ilvA, L-threonine dehydratase biosynthetic IlvA, Escherichia coli [P04968]

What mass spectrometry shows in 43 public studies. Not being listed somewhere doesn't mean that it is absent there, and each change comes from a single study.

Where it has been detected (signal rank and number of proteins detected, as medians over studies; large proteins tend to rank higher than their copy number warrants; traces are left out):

adhered cells | rank 360 of 950 (1 study)
cultured cells (Escherichia coli with Piromyces finnis) | rank 550 of 1600 (1 study)
cultured cells | rank 740 of 1900 (35 studies, middle half 440 to 1100)
cultured cells (Escherichia coli with Escherichia virus T7) | rank 990 of 2700 (1 study)
biofilm | rank 1500 of 2400 (1 study)

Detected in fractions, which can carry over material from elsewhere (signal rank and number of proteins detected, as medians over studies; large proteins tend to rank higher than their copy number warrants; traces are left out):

cultured cells, insoluble fraction | rank 190 of 1900 (1 study)
cultured cells, membrane vesicles | rank 460 of 1500 (1 study)
cultured cells, protein aggregates | rank 680 of 2400 (1 study)

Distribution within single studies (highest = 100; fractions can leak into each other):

fractions of cultured cells: membrane vesicles 100, membrane vesicles, gradient fraction 8 98, membrane vesicles, gradient fraction 10 83, membrane vesicles, gradient fraction 7 69, down to membrane vesicles, gradient fraction 4 44

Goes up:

Escherichia coli MG1655 cultures grown to mid-log phase; rpoB H526Y mutant vs wild type: 9.8× (n=3)
Escherichia coli MG1655 cultures grown to mid-log phase; relA spoT double mutant vs wild type: 9.6× (n=3)
Escherichia coli K-12 MG1655 cells grown in Gutnick minimal medium and nitrogen-starved for 24 h; hfq deletion vs wild type: 1.3× (n=3)
Escherichia coli ATCC 25922 grown to early stationary phase in Mueller-Hinton broth; nitroxoline-resistant mutant M7 vs wild type: 1.8× (n=4)
engineered formatotrophic Escherichia coli K4 strains carrying the mevalonate pathway plasmid; evolved K4Me2 vs K4e parental strain, during mevalonate production: 23× (n=4)
engineered formatotrophic Escherichia coli K4 strains; evolved K4Me2 vs K4e parental strain: 3.1× (n=3)
engineered E. coli strain MX203 cultures; 0.5 mM IPTG vs no IPTG, phaB plasmid: 2.3× (n=3)

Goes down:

Escherichia coli BW25113 cultures; CP4-57 prophage deletion vs wild type, mid-log in LB: 1.5× (n=3)
Escherichia coli BW25113 cultures; ssrA deletion vs wild type, mid-log in LB: 1.5× (n=3)
Escherichia coli clinical strain B36 cells; human serum vs RPMI medium, 2 h: 2.3× (n=6)
Escherichia coli clinical strain MS14384 cells; human serum vs RPMI medium, 2 h: 2.4× (n=6)
Escherichia coli clinical strain MS14387 cells; human serum vs RPMI medium, 2 h: 1.9× (n=6)
uropathogenic Escherichia coli CFT073 cells grown in MOPS glucose minimal medium; fur deletion vs wild type, anaerobic growth: 1.6× (n=3)
Escherichia coli K-12 DH5α cells grown in M9LB medium; exponential phase vs lag phase: 1.3× (n=3)
Escherichia coli K-12 MG1655 cells grown in Gutnick minimal medium and nitrogen-starved for 24 h; sdsR deletion vs wild type: 1.4× (n=3)
Escherichia coli ATCC 25922 grown to early stationary phase in Mueller-Hinton broth; nitroxoline-resistant mutant M10 vs wild type: 1.9× (n=4)
Escherichia coli K-12 MG1655 cultures; lon E240K suppressor vs rnpA49 parent, both at 30 C: 1.4× (n=2)
Escherichia coli BW25113 cells grown in M9 minimal medium; argR deletion vs wild type, both in glucose: 1.6× (n=3)
Escherichia coli BW25113 cells grown in M9 minimal medium; glucose plus casamino acids vs glucose only, wild type: 5× (n=3)
Escherichia coli BW25113 cells grown in M9 minimal medium; glucose plus casamino acids vs glucose only, argR deletion: 3.1× (n=3)
Escherichia coli cells grown in M9 minimal medium; glucose plus casamino acids vs glucose only, strain LY177: 2.4× (n=3)
Escherichia coli BW25113 cells grown in Mueller Hinton broth, exponential phase; tolC ybjP double deletion vs wild type, exponential phase: 2.6× (n=3)
Escherichia coli BW25113 cells grown in Mueller Hinton broth, stationary phase; tolC ybjP double deletion vs wild type, stationary phase: 1.9× (n=3)

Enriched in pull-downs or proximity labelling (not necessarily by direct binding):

probe-labelled proteins enriched from live Escherichia coli K12 ΔpdxJ cells; PL4 probe enrichment vs DMSO: 6× (n=3)
probe-labelled proteins enriched from live Escherichia coli K12 ΔpdxJ cells; PL7 probe enrichment vs DMSO: 2.4× (n=3)